Title: Homo sapiens Matrix metalloproteinase-16 (MMP16)

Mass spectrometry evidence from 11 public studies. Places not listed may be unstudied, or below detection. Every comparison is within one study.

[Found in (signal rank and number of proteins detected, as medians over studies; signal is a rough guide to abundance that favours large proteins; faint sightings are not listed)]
- iPSC-derived endothelial cells: no. 3800 of 6700 (1 study)
- K029A cells: no. 4000 of 6300 (1 study)
- TT cells: no. 5400 of 8100 (1 study)
- Mast97 cells: no. 5600 of 8700 (1 study)
- SH-SY5Y cells: no. 5700 of 8700 (1 study)
- COR-L24 cells: no. 5700 of 8500 (1 study)
- MAST109 cells: no. 6000 of 8700 (1 study)
- A375 cells: no. 6200 of 9000 (1 study)

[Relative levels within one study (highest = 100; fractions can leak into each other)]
- BT-549 cells 100, MCF7 cells 78, LCC2 cells 71, HCC1954 cells 66, down to HCC1187 cells 45
- MDA-MB-157 cells 100, MCF7 cells 43, CAL-51 cells 40, HCC1143 cells 33, down to BT-20 cells 21

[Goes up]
- human Huh7 hepatoma cells; 10 mM FAC vs untreated: 1.7× (n=4)
- human Huh7 hepatoma cells; 10 mM FAC with copper vs untreated: 1.6× (n=4)
- human KOLF2.1J iPSCs differentiated into neurons in culture; day 7 of neuronal differentiation vs undifferentiated iPSCs: 2.1× (n=5)
- human KOLF2.1J iPSCs differentiated into neurons in culture; day 10 of neuronal differentiation vs undifferentiated iPSCs: 3.1× (n=5)
- human KOLF2.1J iPSCs differentiated into neurons in culture; day 14 of neuronal differentiation vs undifferentiated iPSCs: 3.5× (n=5)
- human KOLF2.1J iPSCs differentiated into neurons in culture; day 21 of neuronal differentiation vs undifferentiated iPSCs: 3.2× (n=5)
- human KOLF2.1J iPSCs differentiated into neurons in culture; day 28 of neuronal differentiation vs undifferentiated iPSCs: 4.2× (n=5)
- human K029A melanoma cells; pitavastatin (24 h) vs DMSO, in BRAF-inhibitor resistant cells: 1.9× (n=3)
- human K029A melanoma cells; chronic BRAF-inhibitor resistant vs parental, both DMSO-treated: 7.1× (n=3)
- chronically BRAF-inhibitor adapted human K029A melanoma cells; pitavastatin (24 h) vs DMSO, in LacZ-expressing cells: 1.9× (n=3)

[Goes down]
- BRAF-inhibitor-resistant human A375R melanoma cells selected with PLX4032 vs human A375 melanoma cells; BRAF-inhibitor-resistant A375R vs parental A375, both DMSO-treated: 2× (n=4)
- H9 human embryonic stem cells differentiating into induced neurons by NGN2 induction; day 1 vs day 0 of neuronal differentiation: 1.6× (n=2)
- H9 human embryonic stem cells differentiating into induced neurons by NGN2 induction; day 2 vs day 0 of neuronal differentiation: 2.2× (n=2)
- H9 human embryonic stem cells differentiating into induced neurons by NGN2 induction; day 4 vs day 0 of neuronal differentiation: 2.2× (n=2)
- H9 human embryonic stem cells differentiating into induced neurons by NGN2 induction; day 6 vs day 0 of neuronal differentiation: 3.6× (n=2); this study has 3 more such comparisons
- human K029A melanoma cells; pitavastatin plus GGPP vs pitavastatin alone, in BRAF-inhibitor resistant cells: 2.2× (n=3)

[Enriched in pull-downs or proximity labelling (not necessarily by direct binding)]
- streptavidin pull-downs of surface proximity-biotinylated proteins from human BLM melanoma cells; anti-PD-L1 proximity biotinylation pull-down vs IgG1 isotype control: 3.7× (n=3)